**tobi RE74917p, Drosophila melanogaster [Q9VBR6]**

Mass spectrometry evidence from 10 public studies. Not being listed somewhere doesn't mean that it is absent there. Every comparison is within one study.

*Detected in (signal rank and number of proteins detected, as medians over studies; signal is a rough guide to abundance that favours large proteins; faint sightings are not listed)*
  whole body | no. 720 of 3100 (3 studies, 290 to 970)
  midgut | no. 690 of 1900 (2 studies, 17 to 1400)
  larva | no. 1500 of 5100 (2 studies, 1400 to 1600)
  prepupa | no. 2300 of 6900 (1 study)
  head | no. 2400 of 5100 (2 studies, 1700 to 3100)

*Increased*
  salm knockdown vs wild type — indirect flight muscles of adult Drosophila melanogaster — 2× (n=2)
  heterozygous dilp1 mutation vs mtDNA mutator alone — whole third instar Drosophila melanogaster larvae — 2.1× (n=4)
  heterozygous tim14 mutation vs mtDNA mutator alone — whole third instar Drosophila melanogaster larvae — 3.3× (n=4)

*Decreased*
  Lsp2 RNAi vs lacZ RNAi control — adult female Drosophila melanogaster at day 4 — 3.2× (n=6)
  POLγ exonuclease-deficient mtDNA mutator vs tamas wild-type control — fat body of third instar Drosophila melanogaster larvae — 3× (n=4)
  P. entomophila infection (6 h) vs uninfected — dissected guts of adult male Drosophila melanogaster — 2.6× (n=5)
  P. entomophila infection (16 h) vs uninfected — dissected guts of adult male Drosophila melanogaster — 4.4× (n=5)
  P. entomophila infection (16 h) vs uninfected — dissected guts of adult female Drosophila melanogaster — 4.8× (n=5)
  POLγ exonuclease-deficient mtDNA mutator vs tamas wild-type control — whole third instar Drosophila melanogaster larvae — 5.6× (n=4)

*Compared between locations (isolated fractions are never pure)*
  jump muscle vs flight muscle — Drosophila melanogaster — 1.4× lower (n=2)